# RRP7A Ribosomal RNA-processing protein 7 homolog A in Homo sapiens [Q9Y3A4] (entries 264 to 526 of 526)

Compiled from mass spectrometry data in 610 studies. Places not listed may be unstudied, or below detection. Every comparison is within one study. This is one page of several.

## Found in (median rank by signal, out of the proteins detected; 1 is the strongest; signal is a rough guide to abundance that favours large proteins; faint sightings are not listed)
- kidney tubular epithelial cells | no. 4100 of 9200 (1 study)
- OPM-2 cells | no. 3900 of 8100 (1 study)
- OVCAR-8 cells | no. 3300 of 6000 (1 study)
- SH-SY5Y cells | no. 3800 of 8000 (10 studies, middle half 3600 to 4100)
- NT2-D1 cells | no. 3100 of 5000 (1 study)
- neural stem cells | no. 4000 of 8400 (2 studies, 3500 to 4400)
- EA.hy926 cells | no. 3800 of 7900 (2 studies, 3400 to 4300)
- MM.1S cells | no. 3600 of 6800 (5 studies, 2700 to 4200)
- ARPE-19 cells | no. 3900 of 8300 (1 study)
- memory T cells | no. 3200 of 5500 (1 study)
- VL-17A cells | no. 3400 of 6100 (1 study)
- lymphoma cell lines | no. 4200 of 9100 (1 study)
- pericytes | no. 3500 of 6500 (1 study)
- tumor pericytes | no. 3300 of 5600 (1 study)
- A1847 cells | no. 2900 of 4400 (1 study)
- PANC-1 cells | no. 3800 of 7200 (4 studies, 2700 to 4000)
- LM2 cells | no. 3800 of 7400 (1 study)
- Flp-In 293 cells | no. 3900 of 7700 (1 study)
- T47D cells | no. 3400 of 5900 (3 studies, 3200 to 3400)
- breast tumor | no. 3000 of 4600 (1 study)
- dermal fibroblasts | no. 3800 of 7200 (2 studies, 2000 to 5500)
- low-grade serous ovarian carcinoma cell lines | no. 3300 of 5500 (1 study)
- keratinocytes | no. 3100 of 4900 (1 study)
- bronchial epithelial cells | no. 3300 of 5500 (1 study)
- AMO-1 cells | no. 3200 of 5300 (1 study)
- H460 cells | no. 3600 of 6500 (1 study)
- WM239A cells | no. 3800 of 7200 (1 study)
- NCI-H1568 cells | no. 3800 of 7200 (1 study)
- bronchial epithelial cells (Homo sapiens with Severe acute respiratory syndrome-related coronavirus) | no. 3300 of 5400 (1 study)
- peripheral blood AML blasts | no. 3400 of 5500 (1 study)
- placenta barrier model | no. 3800 of 7000 (1 study)
- bronchial epithelial cells (Homo sapiens with Severe acute respiratory syndrome coronavirus 2) | no. 3400 of 5400 (1 study)
- PNT1A cells | no. 3300 of 5300 (1 study)
- valve interstitial cells | no. 4000 of 7600 (1 study)
- hESC-derived organoids | no. 3900 of 7200 (1 study)
- stem cell-derived cerebral organoids | no. 3400 of 5600 (1 study)
- NCI-H23 cells | no. 3600 of 6100 (2 studies, 2500 to 4700)
- SK-OV-3 cells | no. 3200 of 4800 (1 study)
- CD8+ CAR-T cells | no. 3700 of 6400 (1 study)
- CD4+ CAR-T cells | no. 3300 of 5100 (1 study)
- liver sinusoidal endothelial cells | no. 3800 of 6800 (1 study)
- KBM-7 cells | no. 4000 of 7500 (1 study)
- endothelial colony forming cells | no. 4300 of 8300 (1 study)
- breast | no. 3600 of 5900 (1 study)
- LM3 cells | no. 3400 of 5300 (1 study)
- astrocytes (Homo sapiens with Human immunodeficiency virus 1 with Severe acute respiratory syndrome coronavirus 2) | no. 3500 of 5600 (1 study)
- HFF-1 cells (Homo sapiens with Human betaherpesvirus 5) | no. 3400 of 5100 (1 study)
- A549 cells (Homo sapiens with Influenza B virus) | no. 3500 of 5300 (1 study)
- umbilical vein endothelial cells | no. 3700 of 6200 (2 studies, 3400 to 4100)
- liver metastasis | no. 4000 of 7000 (1 study)
- pericytes (Homo sapiens with Human immunodeficiency virus 1 with Severe acute respiratory syndrome coronavirus 2) | no. 3800 of 6500 (1 study)
- iPSC-derived endothelial cells | no. 3900 of 6700 (1 study)
- IMR-90 cells | no. 4100 of 7500 (1 study)
- cervical squamous cell carcinoma cells | no. 3800 of 6300 (1 study)
- BJ-5ta cells | no. 3900 of 6400 (1 study)
- adrenal gland | no. 3800 of 6300 (1 study)
- astrocytes | no. 3600 of 5600 (1 study)
- iPSC-derived neuronal cells | no. 4300 of 7600 (1 study)
- induced neurons | no. 4300 of 7600 (3 studies, 4200 to 5100)
- craniopharyngioma | no. 3600 of 5300 (1 study)
- BEAS-2B cells | no. 3500 of 5100 (2 studies, 1700 to 5300)
- iPSC-derived neural cells | no. 4500 of 8300 (1 study)
- BT-549 cells | no. 4200 of 7200 (2 studies, 3900 to 4500)
- THP-1 macrophages | no. 3700 of 5500 (3 studies, 2100 to 4000)
- pericytes (Homo sapiens with Severe acute respiratory syndrome coronavirus 2) | no. 4000 of 6500 (1 study)
- AC16 cells | no. 4000 of 6500 (2 studies, 3600 to 4500)
- tumor | no. 4000 of 6200 (1 study)
- hepatic stellate cells | no. 4000 of 6400 (1 study)
- U1 cells (Homo sapiens with Human immunodeficiency virus 1) | no. 4000 of 6400 (1 study)
- astrocytes (Homo sapiens with Severe acute respiratory syndrome coronavirus 2) | no. 3800 of 5600 (1 study)
- OECM-1 cells | no. 4100 of 6700 (1 study)
- kidney endothelial cells | no. 4700 of 8500 (1 study)
- HUVEC | no. 4100 of 6500 (5 studies, 2600 to 5000)
- HFFF-TERT fibroblasts (Homo sapiens with human cytomegalovirus) | no. 4300 of 7300 (1 study)
- KM12C cells | no. 4200 of 6800 (1 study)
- H441 cells | no. 4500 of 7700 (2 studies, 4000 to 4900)
- vertebra bone marrow | no. 3700 of 5400 (1 study)
- skin organoid epidermis | no. 4300 of 7100 (1 study)
- brain endothelial cells | no. 4700 of 8500 (1 study)
- AsPC-1 cells | no. 4200 of 6700 (1 study)
- mesenchymal stem cells | no. 4200 of 6900 (2 studies, 4200 to 4300)
- HFFF2 cells | no. 4200 of 6700 (1 study)
- THP-1 macrophages (Homo sapiens with Vaccinia virus) | no. 4400 of 7200 (1 study)
- HFF-1 cells | no. 4400 of 7200 (2 studies, 3200 to 5600)
- skin tumor | no. 4200 of 6500 (1 study)
- KM12SM cells | no. 4200 of 6700 (1 study)
- jejunal enteroids | no. 4300 of 6700 (1 study)
- SW1463 cells | no. 4900 of 8600 (1 study)
- soleus muscle | no. 4000 of 5800 (1 study)
- TT cells | no. 4800 of 8100 (1 study)
- organotypic epidermis | no. 4400 of 6700 (1 study)
- HCCLM3 cells | no. 4100 of 5800 (1 study)
- microglia | no. 4500 of 7200 (1 study)
- iPSC-derived astrocytes (Homo sapiens with JC polyomavirus) | no. 4700 of 7600 (1 study)
- colon organoids | no. 4600 of 7500 (1 study)
- aortic endothelial cells | no. 5000 of 8600 (1 study)
- colorectal tumor | no. 4800 of 8000 (2 studies, 4200 to 5400)
- lung endothelial cells | no. 5000 of 8500 (1 study)
- fibroblasts (Homo sapiens with Murine respirovirus) | no. 4600 of 7300 (1 study)
- skin fibroblasts | no. 4400 of 6700 (2 studies, 3100 to 5800)
- A673 cells | no. 4300 of 6300 (1 study)
- peripheral blood mononuclear cells | no. 4300 of 6300 (2 studies, 4000 to 4600)
- cerebral organoids | no. 4800 of 7500 (3 studies, 3700 to 5100)
- MCF7 and T47D cells | no. 4800 of 7400 (1 study)
- cholangiocytes | no. 4800 of 7500 (1 study)
- enteroids | no. 4400 of 6300 (1 study)
- lung | no. 5500 of 9800 (2 studies, 4600 to 6300)
- NCI-H660 cells | no. 5400 of 9500 (1 study)
- ovarian tumor | no. 5100 of 8100 (2 studies, 4100 to 6100)
- liver endothelial cells | no. 5200 of 8400 (1 study)
- Flp-In T-REx 293 cells | no. 5300 of 8300 (1 study)
- blood outgrowth endothelial cells | no. 5300 of 8300 (1 study)
- cardiac endothelial cells | no. 5400 of 8400 (1 study)
- mammary xenograft tumor (Homo sapiens with Mus musculus) | no. 5500 of 8300 (1 study)
- COR-L24 cells | no. 5900 of 8500 (1 study)

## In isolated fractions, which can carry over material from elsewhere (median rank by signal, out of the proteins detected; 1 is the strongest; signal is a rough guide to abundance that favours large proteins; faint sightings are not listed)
- H1299 cells, nuclear inclusions | no. 440 of 3300 (1 study)
- HAP1 cells, nucleus | no. 400 of 2400 (1 study)
- HEK293 cells, Sarkosyl-soluble fraction | no. 590 of 3300 (1 study)
- U2OS cells, chromatin | no. 770 of 4400 (2 studies, 380 to 1200)
- foreskin fibroblasts, nucleus | no. 800 of 4500 (1 study)
- RPE1 cells, chromatin | no. 850 of 4600 (1 study)
- KBM-7 cells, chromatin | no. 740 of 3200 (1 study)
- HCT116 cells, nucleus | no. 650 of 2500 (2 studies, 630 to 660)
- iPSC-derived cardiac fibroblast matrix, decellularized extracellular matrix | no. 1100 of 5700 (1 study)
- SU-DHL-5 cells, chromatin | no. 970 of 3400 (1 study)
- naive pluripotent stem cells, chromatin | no. 1300 of 5600 (1 study)
- Huh7 cells, nucleus | no. 1200 of 4200 (1 study)
- MDA-MB-231 cells, nucleus | no. 1300 of 4600 (1 study)

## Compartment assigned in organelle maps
- nucleus | U2OS cells, NCI-H1568 cells, NCI-H1975 cells, NCI-H2009 cells, NCI-H727 cells, Flp-In 293 cells, iNeurons, CFBE41o- cells
- nucleus, including nucleolus | HCC827 cells, MCF7 cells, NCI-H322 cells, U251 cells

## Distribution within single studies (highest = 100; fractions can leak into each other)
- autonomic ganglia cancer cell lines 100, endometrium cancer cell lines 83, pleura cancer cell lines 81, soft tissue cancer cell lines 72, down to thyroid cancer cells 47
- PLB-985 cells 100, SD-1 cells 87, NB4 cells 86, HL-60 cells 84, down to SET-2 cells 39
- SU.86.86 cells 100, KYSE-270 cells 74, TT cells 26, COR-L24 cells 15
- induced pluripotent stem cells 100, iPSC-derived endothelial cells 35, HUVEC 29
- HuH-6 cells 100, HuH-1 cells 93, HepG2 cells 83, PLC/PRF/5 cells 78, down to SNU-387 cells 37
- SK-MEL-2 cells 100, BLM cells 86, Jurkat cells 83, SK-MEL-147 cells 76, down to K562 cells 31
- MIA PaCa-2 cells 100, HPAC cells 90, SW1990 cells 85, AsPC-1 cells 50, down to Panc 10.05 cells 40
- Huh-6 cells 100, HuH-1 cells 93, HepG2 cells 83, PLC/PRF/5 cells 78, down to SNU-387 cells 37
- astrocytes 100, GIN28 cells 65, GIN8 cells 61, GIN31 cells 46

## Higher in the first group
- EBV infection (2 days) vs uninfected, in primary B cells isolated from human peripheral blood and cultured: 1.8x (n=3)
- EBV infection (4 days) vs uninfected, in primary B cells isolated from human peripheral blood and cultured: 1.5x (n=3)
- EBV infection (7 days) vs uninfected, in primary B cells isolated from human peripheral blood and cultured: 1.4x (n=3)
- invasive carcinoma vs FOXJ1-negative epithelium, in laser-microdissected epithelial cells from human fallopian tube lesions and high-grade serous carcinoma: 1.6x (n=6)
- cPDS vs untreated, in human HEK293T cells: 1.6x (n=5)
- MG132 vs DMSO in cysteine-free medium, in human HEK293T cells: 3.3x (n=4)
- HCMV infection (72 h) vs mock, in wild-type cells, in human HFF-1 foreskin fibroblasts: 2x (n=4)
- HCMV infection (72 h) vs mock, in ZAP knockout cells, in human HFF-1 foreskin fibroblasts: 1.6x (n=4)
- MG132 (from 2 h after infection) vs no MG132, in vaccinia virus infection at 12 h, in human HFFF-TERT fibroblasts: 1.3x (n=3)
- poliovirus (3 h) vs mock, in polysomes isolated from human Huh7 cells: 2.5x (n=3)
- iPSC 201B7 vs parental dermal fibroblasts, in human induced pluripotent stem cells 201B7 vs human dermal fibroblasts HDF1388 in culture: 3.7x (n=3)
- passage 0 vs day 17 of differentiation, in human induced pluripotent stem cells differentiated into keratinocytes in culture: 1.6x (n=5)
- lung tumor vs normal tumor-adjacent tissue, in lung tissue of non-small cell lung cancer patients: 2.2x (n=25)
- stimulation (anti-CD3/CD28, IL-12, IL-18, 18 h) vs IL-2 only, in IL-2 expanded human MAIT cells isolated from blood and cultured: 1.6x (n=4)
- ALKAL2 with lorlatinib vs ALKAL2 alone, 24 h, in human NB1 neuroblastoma cells: 1.3x (n=2)
- signet ring carcinoma cells vs non-cancerous epithelial cells, in laser-microdissected cells from formalin-fixed prostate tissue of a patient with signet ring cell carcinoma: 2x (n=3)
- 2-bromopalmitate vs DMSO vehicle, in PMA-differentiated human THP-1 macrophages stimulated with LPS and IFNγ for 3 h: 1.6x (n=3)

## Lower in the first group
- PR8 virus with NS1 F103/M106 infection vs mock, in human A549 cells: 2.1x (n=6)
- osteogenic induction for 14 days vs growth medium (day 0), mock control cells, in human ASC/TERT1 adipose-derived mesenchymal stem cells carrying an empty vector: 1.6x (n=3)
- SARS-CoV-2 infection (24 h) vs mock, in human Calu-3 cells: 1.3x (n=3)
- day 43 vs day 0 of differentiation, in human cerebral organoids derived from stem cells: 1.5x (n=4)
- day 70 vs day 0 of differentiation, in human cerebral organoids derived from stem cells: 1.6x (n=4)
- day 120 vs day 0 of differentiation, in human cerebral organoids derived from stem cells: 1.5x (n=4)
- cortical organoids (IDMA medium) vs undifferentiated iPSCs, in 10-week cortical organoids differentiated from human induced pluripotent stem cells vs human induced pluripotent stem cells (UCLiOO017-A-1 line): 8.6x (n=3)
- 14 days of differentiation (PBS) vs undifferentiated, in human neural stem cells differentiated in culture for 14 days vs human neural stem cells in culture: 2.6x (n=3)
- orthochromatic stage vs polychromatophilic stage, in FACS-sorted erythroid cells from in vitro differentiation of human CD34+ hematopoietic stem and progenitor cells: 1.7x (n=4)
- doxycycline-induced EWSR1-FLI1 knockdown vs untreated, in human EW-7 Ewing sarcoma cells with doxycycline-inducible EWSR1-FLI1 shRNA: 1.6x (n=3)
- IL-1β vs vehicle control, in human HaCaT keratinocyte cell pellets: 1.9x (n=5)
- gefitinib-resistant HCC827/GR vs parental HCC827, in human HCC827 lung adenocarcinoma cells: 1.5x (n=3)
- TGFB1 (10 ng/mL, 48 h) vs untreated, in human HCCLM3 hepatocellular carcinoma cells: 1.8x (n=3)
- non-peripartum cardiomyopathy vs healthy donors, in left ventricular myocardium of adult women: 1.5x (n=4)
- chronic heat stress 39 °C for 4 days vs 37 °C, Hsp90α knockout, in human HEK293T cells: 1.8x (n=3)
- chronic heat stress 39 °C for 4 days vs 37 °C, Hsp90β knockout, in human HEK293T cells: 1.9x (n=3)
- follistatin vs untreated, in human embryonic stem cell-derived skeletal muscle myotubes (GENEA016 line) differentiated in culture: 1.7x (n=3)
- MVA infection (18 h) vs mock-infected, in human HFFF-TERT telomerase-immortalised foreskin fibroblasts: 1.7x (n=2)
- MVA infection with cytosine arabinoside (18 h) vs mock-infected, in human HFFF-TERT telomerase-immortalised foreskin fibroblasts: 1.5x (n=2)
- miR-940 overexpression vs control pre-miR transfection, in human HT-1080 fibrosarcoma cells: 2.3x (n=4)
- PSTK knockout vs wild type, in human HT-1080 cells: 1.6x (n=5)
- ionizing radiation-induced senescence vs proliferating cells, in human hTERT RPE-1 retinal pigment epithelial cells: 2.1x (n=4)
- day 7 vs day 0 of differentiation, in human imBMEP-A immortalized bone marrow erythroid progenitor cells: 6.4x (n=8)
- DMAG-17 (3 days) vs untreated, in proliferative early-passage human IMR90 lung fibroblasts: 2.4x (n=3)
- induced hepatocytes vs iPSCs, both control, in induced hepatocytes differentiated from human iPSCs in culture vs human induced pluripotent stem cells: 1.8x (n=5)
- Ngn2-induced neurons (18 days) vs hiPSCs, in human hiPSC-derived Ngn2-induced neurons vs human hiPSCs: 3.4x (n=2)
- day 1 vs day 0 of neuronal differentiation, in H9 human embryonic stem cells differentiating into induced neurons by NGN2 induction: 2.1x (n=2)
- day 2 vs day 0 of neuronal differentiation, in H9 human embryonic stem cells differentiating into induced neurons by NGN2 induction: 2.8x (n=2)
- day 4 vs day 0 of neuronal differentiation, in H9 human embryonic stem cells differentiating into induced neurons by NGN2 induction: 3.2x (n=2)
- day 6 vs day 0 of neuronal differentiation, in H9 human embryonic stem cells differentiating into induced neurons by NGN2 induction: 3.7x (n=2); this study has 3 more such comparisons
- day 7 of neuronal induction vs undifferentiated iPSCs, in human iPSC-derived cells carrying doxycycline-inducible NGN2, cultured feeder-free: 2.7x (n=3)
- day 14 of neuronal induction vs undifferentiated iPSCs, in human iPSC-derived cells carrying doxycycline-inducible NGN2, cultured feeder-free: 2.4x (n=3)
- iPSC-derived endothelial cells (day 21) vs undifferentiated iPSCs, in human iPSC-derived endothelial cells vs human induced pluripotent stem cells: 2.7x (n=3)
- day 17 of differentiation vs day 0, in human induced pluripotent stem cells differentiated into keratinocytes in culture: 3.2x (n=5)
- day 7 of neuronal differentiation vs undifferentiated iPSCs, in human KOLF2.1J iPSCs differentiated into neurons in culture: 2.1x (n=5)
- day 10 of neuronal differentiation vs undifferentiated iPSCs, in human KOLF2.1J iPSCs differentiated into neurons in culture: 3.3x (n=5)
- day 14 of neuronal differentiation vs undifferentiated iPSCs, in human KOLF2.1J iPSCs differentiated into neurons in culture: 3.5x (n=5)
- day 21 of neuronal differentiation vs undifferentiated iPSCs, in human KOLF2.1J iPSCs differentiated into neurons in culture: 3.5x (n=5)
- day 28 of neuronal differentiation vs undifferentiated iPSCs, in human KOLF2.1J iPSCs differentiated into neurons in culture: 3.7x (n=5)
- day 21 of differentiation vs day 0 iPSCs, in human Ff-I01 iPSCs differentiated into hepatocyte-like cells in 2D culture: 1.6x (n=3)
- 10 nM R1881 vs ethanol vehicle, in human LNCaP cells grown in charcoal-stripped serum medium: 1.6x (n=3)
- day 15 of differentiation vs day 0, wild type, in human LUHMES cells differentiated towards neurons in culture: 3.3x (n=3)
- long-term estrogen-deprived (LTED) vs parental, both serum-starved and unstimulated, in human MCF7 breast cancer cells: 1.7x (n=3)
- long-term estrogen-deprived (LTED) cells in their own estrogen-free medium vs parental cells in normal medium, in human MCF7 breast cancer cells: 1.6x (n=3)
- long-term estrogen deprivation vs parental regular medium, in human MCF7 breast cancer cells: 1.8x (n=3)
- palbociclib (7 days) vs DMSO, in serum-containing medium, in human MDA-MB-231 breast cancer cells: 2.9x (n=2)
- palbociclib (7 days) vs DMSO, serum-free medium for the last 24 h, in human MDA-MB-231 breast cancer cells: 2.2x (n=3)
- radioresistant vs parental (radiosensitive), in human MDA-MB-231 triple-negative breast cancer cells: 2.8x (n=3)
- IGF1 supplementation vs none, day 9 of differentiation, in primary human myotubes differentiated in culture from skeletal muscle myoblasts in serum-free medium: 2.6x (n=4)
- day 10 vs day 1 of differentiation, with IGF1, in primary human myotubes differentiated in culture from skeletal muscle myoblasts in serum-free medium: 2.5x (n=4)
- wheldone (1 µM, 24 h) vs DMSO, in human OV231 ovarian cancer cells: 1.5x (n=3)
- RMC-7977 (168 h) vs DMSO, in human PANC-1 pancreatic cancer cells: 1.6x (n=3)
- 500 nM brequinar (24 h) vs DMSO, in human PaTu-8902 pancreatic cancer cells: 1.7x (n=3)
- 5 uM brequinar (24 h) vs DMSO, in human PaTu-8902 pancreatic cancer cells: 3.5x (n=3)
- 500 nM brequinar (7 days) vs DMSO, in human PaTu-8902 pancreatic cancer cells: 3.3x (n=3)
- 5 uM brequinar (7 days) vs DMSO, in human PaTu-8902 pancreatic cancer cells: 6.1x (n=3)
- 5 uM brequinar (24 h) vs DMSO, in human PaTu-8988T pancreatic cancer cells: 2.1x (n=3)
- fragile X syndrome vs control, in neurons differentiated from human pluripotent stem cells: quantified only in Control (n=4)
- day 3 vs day 0 of neuronal induction, 2D culture, in human ReNcell neural stem cells differentiated into neurons: 1.9x (n=2)
- day 8 vs day 0 of neuronal induction, 2D culture, in human ReNcell neural stem cells differentiated into neurons: 2.8x (n=2)
- day 18 vs day 0 of neuronal induction, 2D culture, in human ReNcell neural stem cells differentiated into neurons: 2.5x (n=2)
- day 3 vs day 0 of neuronal induction, 3D culture, in human ReNcell neural stem cells differentiated into neurons: 1.9x (n=2); this study has 2 more such comparisons
- CTCF degradation by IAA (48 h) vs untreated, in human SEM B-cell acute lymphoblastic leukemia cells carrying an auxin-inducible degron on CTCF: 1.3x (n=3)
- differentiated vs undifferentiated, wild type, in human SH-SY5Y neuroblastoma cells: 1.8x (n=3)
- 8 days vs 0 min of differentiation, in human pluripotent stem cells differentiating into cerebral organoids: 1.5x (n=4)
- DOT1L inhibitor plus EZH2 inhibitor vs DMSO, in human SU-DHL-6 diffuse large B cell lymphoma cells: 1.5x (n=4)
- MVA infection (12 h) vs mock-infected (12 h), in PMA-differentiated human THP-1 macrophages: 1.7x (n=2)
- MVA infection with cytosine arabinoside (12 h) vs mock-infected (12 h), in PMA-differentiated human THP-1 macrophages: 1.7x (n=2)
- PMA-differentiated M0 macrophages vs undifferentiated THP-1 monocytes, in PMA-differentiated human THP-1 macrophages vs human THP-1 cells: 2x (n=3)
- aging vs control, in human WI-38 fibroblast cells: 2x
- miR-141 overexpression vs scrambled control, in human WPMY-1 prostate stromal cells: 1.7x (n=3)

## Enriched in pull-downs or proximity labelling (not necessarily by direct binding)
- p62 pull-down vs IgG control, untreated cells, in anti-p62 immunoprecipitates from human A549 cells vs IgG control immunoprecipitates from human A549 cells: 3.4x (n=4)
- RPS3 pull-down vs control pull-down, in pull-downs from cultured human cells: quantified only in RPS3 (n=3)
- RPS3 pull-down vs control pull-down, both with PR20 treatment, in pull-downs from cultured human cells: quantified only in RPS3 + PR20 (n=3)
- AMANZI G RNA pull-down vs sense control RNA pull-down, in RNA pull-downs from nuclear extract of human cultured cells: 2.1x (n=3)
- GFP-NLS-TAF2 pull-down vs control pull-down, in anti-GFP pull-downs from chromatin extracts of human cultured cells: 2.8x (n=3)
- guanidine-extracted ECM-enriched fraction vs tissue lysis buffer soluble fraction, in engineered vascular tissues (fibrin-based 3D hydrogels) from primary human aortic smooth muscle cells, deglycosylated: 8.1x (n=7)
- BirA*-ARGLU1 pull-down vs BirA* alone, both vehicle-treated, in BioID streptavidin pull-downs of BirA*-ARGLU1 from human Flp-In T-REx 293 cells vs streptavidin pull-downs of BirA* control from human Flp-In T-REx 293 cells: 39x (n=2)
- BirA*-GR pull-down vs BirA* alone, both vehicle-treated, in BioID streptavidin pull-downs of BirA*-GR from human Flp-In T-REx 293 cells vs streptavidin pull-downs of BirA* control from human Flp-In T-REx 293 cells: 5x (n=2)
- ADAR1 p110 wild-type bait vs GFP control bait, no interferon, in tagged-bait pull-downs from human Flp-In T-REx 293 cells: 39x (n=3)
- ADAR1 p150 wild-type bait vs GFP control bait, no interferon, in tagged-bait pull-downs from human Flp-In T-REx 293 cells: 10x (n=2)
- ADAR1 p110 wild-type bait vs GFP control bait, interferon treated, in tagged-bait pull-downs from human Flp-In T-REx 293 cells: 42x (n=3)
- ADAR1 p150 wild-type bait vs GFP control bait, interferon treated, in tagged-bait pull-downs from human Flp-In T-REx 293 cells: 7.9x (n=3)
- UTP4-GFP pull-down vs control, in anti-GFP pull-downs from human HCT116 cells: 5.5x (n=3)
- RPS3A-GFP pull-down vs untagged control, in anti-GFP pull-downs from human HCT116 cells: 6.2x (n=3)
- nsp1-BioID2 pull-down vs BioID2-HA control pull-down, in streptavidin pull-downs of biotinylated proteins from human HEK293 cells expressing BioID2 fusions: quantified only in nsp1-BioID2 (n=2)
- INTS13 C-terminal deletion pull-down vs GFP control, EGF stimulation, in tandem affinity purifications from human HEK Flp-In cells: quantified only in INTS13 EGF (n=4)
- BmTyr with Cu labeling vs untransfected, in human HEK293T cells, nucleus proximity-labeling samples: 5.6x (n=3)
- wild-type eGFP-FUS co-IP vs FLAG-eGFP control co-IP, in anti-GFP co-IPs from human HEK293T cells expressing eGFP-tagged proteins: quantified only in WT FUS (n=3)
- P525L eGFP-FUS co-IP vs FLAG-eGFP control co-IP, in anti-GFP co-IPs from human HEK293T cells expressing eGFP-tagged proteins: quantified only in P525L FUS (n=3)
- FLAG-TTC30B pull-down vs untagged control, in anti-FLAG pull-downs from human HEK293T cells, serum starved for 16 h: 2.2x (n=6)
- HA-tagged IGF2BP2 pull-down vs empty-vector control pull-down, mock-infected, in anti-HA pull-downs from human Huh7.5 hepatoma cells: quantified only in IGF2BP2 mock (n=5)
- TurboID-TAp53β pull-down vs TurboID alone, in streptavidin pull-downs from human U2OS Flp-In T-REx cells expressing TurboID fusions, induced with tetracycline for 24 h: 3.5x (n=3)
- ARID1A antibody pull-down vs IgG control, in anti-ARID1A co-immunoprecipitations from human UROtsa urothelial cells: quantified only in ARID1A IP (n=3)

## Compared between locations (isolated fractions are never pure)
- nucleus vs cytosol, resting cells, in Homo sapiens CD4+ T cells: 9.3x higher (n=3)
- nucleus vs cytoplasm in mock-infected cells, in Homo sapiens cultured cells: 320x higher (n=4)
- HepG2 cells vs PH5CH hepatocytes, in Homo sapiens: 1.5x higher (n=3)
- HUVECs vs iPSCs, in Homo sapiens: 3.4x lower (n=3)
- nucleus vs whole cell input, in human neural stem cells: 1.7x higher (n=4)
- nucleus vs cytosol, in human neural stem cells: 1.6x higher (n=4)

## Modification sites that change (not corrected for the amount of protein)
- S19 phosphorylation (Q9Y3A4): DYRK1B-SFB overexpression (doxycycline, 36 h) vs DYRK1B control line, in human RPE1 epithelial cells: 2x higher (n=2)
- S19 phosphorylation (Q9Y3A4): DYRK1A(WT)-SFB overexpression vs parental, in human RPE-1 retinal pigment epithelial cells: 4x higher (n=4)
- S19 phosphorylation (Q9Y3A4): kinase-dead DYRK1A(K188R)-SFB vs wild-type DYRK1A-SFB overexpression, in human RPE-1 retinal pigment epithelial cells: 4x lower (n=4)
- S19 phosphorylation (Q9Y3A4): additional 10% serum (10 min) vs untreated, in human SU-DHL-4 cells: 1.8x lower (n=4)
- S99 phosphorylation (Q9Y3A4): 10% serum (10 min) vs untreated, in human cardiac myocytes (HCM) in culture: 5.7x lower (n=4)
- S99 phosphorylation (Q9Y3A4): activation for 18 h vs unstimulated, in human Jurkat T cells: 2x higher (n=3)
- S99 phosphorylation (Q9Y3A4): kinase-dead DYRK1A(K188R)-SFB vs wild-type DYRK1A-SFB overexpression, in human RPE-1 retinal pigment epithelial cells: 2.7x higher (n=4)